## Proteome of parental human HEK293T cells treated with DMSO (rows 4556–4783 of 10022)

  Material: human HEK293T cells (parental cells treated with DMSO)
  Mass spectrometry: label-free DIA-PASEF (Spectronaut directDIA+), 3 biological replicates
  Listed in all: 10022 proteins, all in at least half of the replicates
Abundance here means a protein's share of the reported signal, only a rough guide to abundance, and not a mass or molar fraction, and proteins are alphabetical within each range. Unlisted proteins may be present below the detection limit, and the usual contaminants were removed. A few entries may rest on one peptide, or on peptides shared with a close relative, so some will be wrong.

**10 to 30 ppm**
{"symbol": "ABL2", "protein name": "Tyrosine-protein kinase ABL2"}
{"symbol": "ACADS", "protein name": "Short-chain specific acyl-CoA dehydrogenase, mitochondrial"}
{"symbol": "ACSS1", "protein name": "Acetyl-coenzyme A synthetase 2-like, mitochondrial"}
{"symbol": "ADGRL2", "protein name": "Adhesion G protein-coupled receptor L2"}
{"symbol": "AGPAT4", "protein name": "1-acyl-sn-glycerol-3-phosphate acyltransferase delta"}
{"symbol": "ALAD", "protein name": "Delta-aminolevulinic acid dehydratase"}
{"symbol": "AMZ2", "protein name": "Archaemetzincin-2"}
{"symbol": "AP3S2", "protein name": "AP-3 complex subunit sigma-2"}
{"symbol": "APOL2", "protein name": "Apolipoprotein L2"}
{"symbol": "ARRB1", "protein name": "Beta-arrestin-1"}
{"symbol": "ATG2B", "protein name": "Autophagy-related protein 2 homolog B"}
{"symbol": "ATP6V1F", "protein name": "V-type proton ATPase subunit F"}
{"symbol": "ATRAID", "protein name": "All-trans retinoic acid-induced differentiation factor"}
{"symbol": "ATRX", "protein name": "Transcriptional regulator ATRX"}
{"symbol": "B3GLCT", "protein name": "Beta-1,3-glucosyltransferase"}
{"symbol": "BDP1", "protein name": "Transcription factor TFIIIB component B'' homolog"}
{"symbol": "BID", "protein name": "BH3-interacting domain death agonist"}
{"symbol": "BLM", "protein name": "RecQ-like DNA helicase BLM"}
{"symbol": "BMP2K", "protein name": "BMP-2-inducible protein kinase"}
{"symbol": "BSDC1", "protein name": "BSD domain-containing protein 1"}
{"symbol": "C1orf198", "protein name": "Uncharacterized protein C1orf198"}
{"symbol": "CAAP1", "protein name": "Caspase activity and apoptosis inhibitor 1"}
{"symbol": "CACUL1", "protein name": "CDK2-associated and cullin domain-containing protein 1"}
{"symbol": "CAMSAP2", "protein name": "Calmodulin-regulated spectrin-associated protein 2"}
{"symbol": "CASP8", "protein name": "Caspase-8"}
{"symbol": "CCDC9", "protein name": "Coiled-coil domain-containing protein 9"}
{"symbol": "CDK8", "protein name": "Cyclin-dependent kinase 8"}
{"symbol": "CDO1", "protein name": "Cysteine dioxygenase type 1"}
{"symbol": "CENPB", "protein name": "Major centromere autoantigen B"}
{"symbol": "CERT1", "protein name": "Ceramide transfer protein"}
{"symbol": "CHD3", "protein name": "Chromodomain-helicase-DNA-binding protein 3"}
{"symbol": "CIAO2A", "protein name": "Cytosolic iron-sulfur assembly component 2A"}
{"symbol": "CIT", "protein name": "Citron Rho-interacting kinase"}
{"symbol": "CLSPN", "protein name": "Claspin"}
{"symbol": "CMC1", "protein name": "COX assembly mitochondrial protein homolog"}
{"symbol": "CMIP", "protein name": "C-Maf-inducing protein"}
{"symbol": "CNBP", "protein name": "CCHC-type zinc finger nucleic acid binding protein"}
{"symbol": "COG8", "protein name": "Conserved oligomeric Golgi complex subunit 8"}
{"symbol": "COL6A3", "protein name": "Collagen alpha-3(VI) chain"}
{"symbol": "COQ9", "protein name": "Ubiquinone biosynthesis protein COQ9, mitochondrial"}
{"symbol": "CPSF4", "protein name": "Cleavage and polyadenylation specificity factor subunit 4"}
{"symbol": "CST3", "protein name": "Cystatin-C"}
{"symbol": "CTIF", "protein name": "CBP80/20-dependent translation initiation factor"}
{"symbol": "CTNNAL1", "protein name": "Alpha-catulin"}
{"symbol": "CYB5R4", "protein name": "Cytochrome b5 reductase 4"}
{"symbol": "CYBA", "protein name": "Cytochrome b-245 light chain"}
{"symbol": "CYP20A1", "protein name": "Cytochrome P450 20A1"}
{"symbol": "DAGLB", "protein name": "Diacylglycerol lipase-beta"}
{"symbol": "DCTD", "protein name": "Deoxycytidylate deaminase"}
{"symbol": "DDB2", "protein name": "DNA damage-binding protein 2"}
{"symbol": "DDHD2", "protein name": "Triacylglycerol hydrolase DDHD2"}
{"symbol": "DHDDS", "protein name": "Dehydrodolichyl diphosphate synthase complex subunit DHDDS"}
{"symbol": "DHTKD1", "protein name": "2-oxoadipate dehydrogenase complex component E1"}
{"symbol": "DIP2A", "protein name": "Disco-interacting protein 2 homolog A"}
{"symbol": "DIPK2A", "protein name": "Divergent protein kinase domain 2A"}
{"symbol": "DIS3L2", "protein name": "DIS3-like exonuclease 2"}
{"symbol": "DMAC1", "protein name": "Distal membrane-arm assembly complex protein 1"}
{"symbol": "DPY19L1", "protein name": "Protein C-mannosyl-transferase DPY19L1"}
{"symbol": "DSN1", "protein name": "Kinetochore-associated protein DSN1 homolog"}
{"symbol": "DUSP11", "protein name": "RNA/RNP complex-1-interacting phosphatase"}
{"symbol": "DYNLT1", "protein name": "Dynein light chain Tctex-type 1"}
{"symbol": "ECE1", "protein name": "Endothelin-converting enzyme 1"}
{"symbol": "EHBP1", "protein name": "EH domain-binding protein 1"}
{"symbol": "ELL", "protein name": "RNA polymerase II elongation factor ELL"}
{"symbol": "ENPP4", "protein name": "Bis(5'-adenosyl)-triphosphatase ENPP4"}
{"symbol": "ENTR1", "protein name": "Endosome-associated-trafficking regulator 1"}
{"symbol": "ENY2", "protein name": "Transcription and mRNA export factor ENY2"}
{"symbol": "ERCC1", "protein name": "DNA excision repair protein ERCC-1"}
{"symbol": "EXOC6B", "protein name": "Exocyst complex component 6B"}
{"symbol": "FAM118B", "protein name": "Protein FAM118B"}
{"symbol": "FAM169A", "protein name": "Soluble lamin-associated protein of 75 kDa"}
{"symbol": "FAM32A", "protein name": "Protein FAM32A"}
{"symbol": "FAM83D", "protein name": "Protein FAM83D"}
{"symbol": "FBXO28", "protein name": "F-box only protein 28"}
{"symbol": "FCF1", "protein name": "rRNA-processing protein FCF1 homolog"}
{"symbol": "FER", "protein name": "Tyrosine-protein kinase Fer"}
{"symbol": "FKBP7", "protein name": "Peptidyl-prolyl cis-trans isomerase FKBP7"}
{"symbol": "FPGT", "protein name": "Fucose-1-phosphate guanylyltransferase"}
{"symbol": "GALE", "protein name": "UDP-glucose 4-epimerase"}
{"symbol": "GCAT", "protein name": "2-amino-3-ketobutyrate coenzyme A ligase, mitochondrial"}
{"symbol": "GDAP1", "protein name": "Ganglioside-induced differentiation-associated protein 1"}
{"symbol": "GID4", "protein name": "Glucose-induced degradation protein 4 homolog"}
{"symbol": "GLTP", "protein name": "Glycolipid transfer protein"}
{"symbol": "GOLM1", "protein name": "Golgi membrane protein 1"}
{"symbol": "GPR180", "protein name": "Integral membrane protein GPR180"}
{"symbol": "GPR89A/GPR89B", "protein name": "Golgi pH regulator A"}
{"symbol": "GPT2", "protein name": "Alanine aminotransferase 2"}
{"symbol": "GUSB", "protein name": "Beta-glucuronidase"}
{"symbol": "HAUS2", "protein name": "HAUS augmin-like complex subunit 2"}
{"symbol": "HEATR6", "protein name": "HEAT repeat-containing protein 6"}
{"symbol": "HIC2", "protein name": "Hypermethylated in cancer 2 protein"}
{"symbol": "IGF1R", "protein name": "Insulin-like growth factor 1 receptor"}
{"symbol": "IQGAP3", "protein name": "Ras GTPase-activating-like protein IQGAP3"}
{"symbol": "JAK1", "protein name": "Tyrosine-protein kinase JAK1"}
{"symbol": "JAM3", "protein name": "Junctional adhesion molecule C"}
{"symbol": "JMJD4", "protein name": "2-oxoglutarate and iron-dependent oxygenase JMJD4"}
{"symbol": "KDM5A", "protein name": "Lysine-specific demethylase 5A"}
{"symbol": "KIF20A", "protein name": "Kinesin-like protein KIF20A"}
{"symbol": "KRT18", "protein name": "Keratin, type I cytoskeletal 18"}
{"symbol": "LENG8", "protein name": "Leukocyte receptor cluster member 8"}
{"symbol": "LGALS3", "protein name": "Galectin-3"}
{"symbol": "LMAN1L", "protein name": "Protein ERGIC-53-like"}
{"symbol": "LZTR1", "protein name": "Leucine-zipper-like transcriptional regulator 1"}
{"symbol": "MAGI1", "protein name": "Membrane-associated guanylate kinase, WW and PDZ domain-containing protein 1"}
{"symbol": "MAP3K5", "protein name": "Mitogen-activated protein kinase kinase kinase 5"}
{"symbol": "MAP7", "protein name": "Ensconsin"}
{"symbol": "MAP7D2", "protein name": "MAP7 domain-containing protein 2"}
{"symbol": "MCM10", "protein name": "Protein MCM10 homolog"}
{"symbol": "MICU1", "protein name": "Calcium uptake protein 1, mitochondrial"}
{"symbol": "MID1IP1", "protein name": "Mid1-interacting protein 1"}
{"symbol": "MLLT1", "protein name": "Protein ENL"}
{"symbol": "MPHOSPH6", "protein name": "M-phase phosphoprotein 6"}
{"symbol": "MTERF3", "protein name": "Transcription termination factor 3, mitochondrial"}
{"symbol": "MTMR14", "protein name": "Phosphatidylinositol-3,5-bisphosphate 3-phosphatase MTMR14"}
{"symbol": "NAT14", "protein name": "Probable N-acetyltransferase 14"}
{"symbol": "NDUFA1", "protein name": "NADH dehydrogenase [ubiquinone] 1 alpha subcomplex subunit 1"}
{"symbol": "NEK1", "protein name": "Serine/threonine-protein kinase Nek1"}
{"symbol": "NFXL1", "protein name": "NF-X1-type zinc finger protein NFXL1"}
{"symbol": "NMRAL1", "protein name": "NmrA-like family domain-containing protein 1"}
{"symbol": "NOM1", "protein name": "Nucleolar MIF4G domain-containing protein 1"}
{"symbol": "NOVA1", "protein name": "RNA-binding protein Nova-1"}
{"symbol": "NUBPL", "protein name": "Iron-sulfur cluster transfer protein NUBPL"}
{"symbol": "NUDT15", "protein name": "Nucleotide triphosphate diphosphatase NUDT15"}
{"symbol": "OARD1", "protein name": "ADP-ribose glycohydrolase OARD1"}
{"symbol": "ODR4", "protein name": "Protein odr-4 homolog"}
{"symbol": "OTUD7B", "protein name": "OTU domain-containing protein 7B"}
{"symbol": "PALM2AKAP2", "protein name": "PALM2-AKAP2 fusion protein"}
{"symbol": "PANK2", "protein name": "Pantothenate kinase 2, mitochondrial"}
{"symbol": "PAXIP1", "protein name": "PAX-interacting protein 1"}
{"symbol": "PDF", "protein name": "Peptide deformylase, mitochondrial"}
{"symbol": "PDK1", "protein name": "[Pyruvate dehydrogenase (acetyl-transferring)] kinase isozyme 1, mitochondrial"}
{"symbol": "PDLIM3", "protein name": "PDZ and LIM domain protein 3"}
{"symbol": "PDP1", "protein name": "[Pyruvate dehydrogenase [acetyl-transferring]]-phosphatase 1, mitochondrial"}
{"symbol": "PEAK1", "protein name": "Inactive tyrosine-protein kinase PEAK1"}
{"symbol": "PFKFB3", "protein name": "6-phosphofructo-2-kinase/fructose-2,6-bisphosphatase 3"}
{"symbol": "PGGT1B", "protein name": "Geranylgeranyl transferase type-1 subunit beta"}
{"symbol": "PHACTR4", "protein name": "Phosphatase and actin regulator 4"}
{"symbol": "PHKA2", "protein name": "Phosphorylase b kinase regulatory subunit alpha, liver isoform"}
{"symbol": "PHKB", "protein name": "Phosphorylase b kinase regulatory subunit beta"}
{"symbol": "PISD", "protein name": "Phosphatidylserine decarboxylase proenzyme, mitochondrial"}
{"symbol": "PLP2", "protein name": "Proteolipid protein 2"}
{"symbol": "POLR2F", "protein name": "DNA-directed RNA polymerases I, II, and III subunit RPABC2"}
{"symbol": "POLR2L", "protein name": "DNA-directed RNA polymerases I, II, and III subunit RPABC5"}
{"symbol": "PPP2R2D", "protein name": "Serine/threonine-protein phosphatase 2A 55 kDa regulatory subunit B delta isoform"}
{"symbol": "PRMT7", "protein name": "Protein arginine N-methyltransferase 7"}
{"symbol": "PTPN9", "protein name": "Tyrosine-protein phosphatase non-receptor type 9"}
{"symbol": "QSOX2", "protein name": "Sulfhydryl oxidase 2"}
{"symbol": "R3HCC1", "protein name": "R3H and coiled-coil domain-containing protein 1"}
{"symbol": "RAB34", "protein name": "Ras-related protein Rab-34"}
{"symbol": "RABGEF1", "protein name": "Rab5 GDP/GTP exchange factor"}
{"symbol": "RAI1", "protein name": "Retinoic acid-induced protein 1"}
{"symbol": "RAPGEF6", "protein name": "Rap guanine nucleotide exchange factor 6"}
{"symbol": "RAPH1", "protein name": "Ras-associated and pleckstrin homology domains-containing protein 1"}
{"symbol": "RBMXL1", "protein name": "RNA binding motif protein, X-linked-like-1"}
{"symbol": "RECQL5", "protein name": "ATP-dependent DNA helicase Q5"}
{"symbol": "REEP4", "protein name": "Receptor expression-enhancing protein 4"}
{"symbol": "RETREG3", "protein name": "Reticulophagy regulator 3"}
{"symbol": "RHBDD2", "protein name": "Rhomboid domain-containing protein 2"}
{"symbol": "RIPK2", "protein name": "Receptor-interacting serine/threonine-protein kinase 2"}
{"symbol": "RNF14", "protein name": "E3 ubiquitin-protein ligase RNF14"}
{"symbol": "RNF220", "protein name": "E3 ubiquitin-protein ligase RNF220"}
{"symbol": "RPP14", "protein name": "Ribonuclease P protein subunit p14"}
{"symbol": "RPS6KB2", "protein name": "Ribosomal protein S6 kinase beta-2"}
{"symbol": "RPUSD2", "protein name": "Pseudouridylate synthase RPUSD2"}
{"symbol": "RREB1", "protein name": "Ras-responsive element-binding protein 1"}
{"symbol": "RRM2B", "protein name": "Ribonucleoside-diphosphate reductase subunit M2 B"}
{"symbol": "RSBN1L", "protein name": "Lysine-specific demethylase RSBN1L"}
{"symbol": "SDF2", "protein name": "Stromal cell-derived factor 2"}
{"symbol": "SDHD", "protein name": "Succinate dehydrogenase [ubiquinone] cytochrome b small subunit, mitochondrial"}
{"symbol": "SENP1", "protein name": "Sentrin-specific protease 1"}
{"symbol": "SERPINB9", "protein name": "Serpin B9"}
{"symbol": "SETDB1", "protein name": "Histone-lysine N-methyltransferase SETDB1"}
{"symbol": "SFXN2", "protein name": "Sideroflexin-2"}
{"symbol": "SLC19A1", "protein name": "Reduced folate transporter"}
{"symbol": "SLC30A7", "protein name": "Zinc transporter 7"}
{"symbol": "SLC30A9", "protein name": "Proton-coupled zinc antiporter SLC30A9, mitochondrial"}
{"symbol": "SLC35E1", "protein name": "Solute carrier family 35 member E1"}
{"symbol": "SLC39A6", "protein name": "Zinc transporter ZIP6"}
{"symbol": "SLIT2", "protein name": "Slit homolog 2 protein"}
{"symbol": "SMG7", "protein name": "Nonsense-mediated mRNA decay factor SMG7"}
{"symbol": "SMG9", "protein name": "Nonsense-mediated mRNA decay factor SMG9"}
{"symbol": "SNX18", "protein name": "Sorting nexin-18"}
{"symbol": "SPC24", "protein name": "Kinetochore protein Spc24"}
{"symbol": "STAT5B", "protein name": "Signal transducer and activator of transcription 5B"}
{"symbol": "STK10", "protein name": "Serine/threonine-protein kinase 10"}
{"symbol": "SUN1", "protein name": "SUN domain-containing protein 1"}
{"symbol": "SYF2", "protein name": "Pre-mRNA-splicing factor SYF2"}
{"symbol": "TACC2", "protein name": "Transforming acidic coiled-coil-containing protein 2"}
{"symbol": "TAF9B", "protein name": "Transcription initiation factor TFIID subunit 9B"}
{"symbol": "TARS3", "protein name": "Threonine--tRNA ligase 2, cytoplasmic"}
{"symbol": "TAX1BP1", "protein name": "Tax1-binding protein 1"}
{"symbol": "TCEAL9", "protein name": "Transcription elongation factor A protein-like 9"}
{"symbol": "TGS1", "protein name": "Trimethylguanosine synthase"}
{"symbol": "TIPIN", "protein name": "TIMELESS-interacting protein"}
{"symbol": "TM9SF1", "protein name": "Transmembrane 9 superfamily member 1"}
{"symbol": "TMBIM6", "protein name": "Bax inhibitor 1"}
{"symbol": "TMED3", "protein name": "Transmembrane emp24 domain-containing protein 3"}
{"symbol": "TMEM245", "protein name": "Transmembrane protein 245"}
{"symbol": "TNRC6A", "protein name": "Trinucleotide repeat-containing gene 6A protein"}
{"symbol": "TNRC6B", "protein name": "Trinucleotide repeat-containing gene 6B protein"}
{"symbol": "TRAPPC13", "protein name": "Trafficking protein particle complex subunit 13"}
{"symbol": "TRIP11", "protein name": "Thyroid receptor-interacting protein 11"}
{"symbol": "TRIP4", "protein name": "Activating signal cointegrator 1"}
{"symbol": "TRMT10A", "protein name": "tRNA methyltransferase 10 homolog A"}
{"symbol": "TTC39C", "protein name": "Tetratricopeptide repeat protein 39C"}
{"symbol": "TUBGCP3", "protein name": "Gamma-tubulin complex component 3"}
{"symbol": "TUT4", "protein name": "Terminal uridylyltransferase 4"}
{"symbol": "UAP1L1", "protein name": "UDP-N-acetylhexosamine pyrophosphorylase-like protein 1"}
{"symbol": "UBXN6", "protein name": "UBX domain-containing protein 6"}
{"symbol": "UCK1", "protein name": "Uridine-cytidine kinase 1"}
{"symbol": "USP1", "protein name": "Ubiquitin carboxyl-terminal hydrolase 1"}
{"symbol": "USP46", "protein name": "Ubiquitin carboxyl-terminal hydrolase 46"}
{"symbol": "UTP11", "protein name": "Probable U3 small nucleolar RNA-associated protein 11"}
{"symbol": "VAV2", "protein name": "Guanine nucleotide exchange factor VAV2"}
{"symbol": "VPS39", "protein name": "Vam6/Vps39-like protein"}
{"symbol": "VPS50", "protein name": "Syndetin"}
{"symbol": "WBP4", "protein name": "WW domain-binding protein 4"}
{"symbol": "WDR45B", "protein name": "WD repeat domain phosphoinositide-interacting protein 3"}
{"symbol": "WDR76", "protein name": "WD repeat-containing protein 76"}
{"symbol": "WDR81", "protein name": "WD repeat-containing protein 81"}
{"symbol": "YEATS2", "protein name": "YEATS domain-containing protein 2"}
{"symbol": "ZBTB25", "protein name": "Zinc finger and BTB domain-containing protein 25"}
{"symbol": "ZFAND5", "protein name": "AN1-type zinc finger protein 5"}
{"symbol": "ZFP36L2", "protein name": "mRNA decay activator protein ZFP36L2"}
{"symbol": "ZMIZ1", "protein name": "Zinc finger MIZ domain-containing protein 1"}
{"symbol": "ZNF280C", "protein name": "Zinc finger protein 280C"}
{"symbol": "ZNF579", "protein name": "Zinc finger protein 579"}
{"symbol": "ZNF830", "protein name": "Zinc finger protein 830"}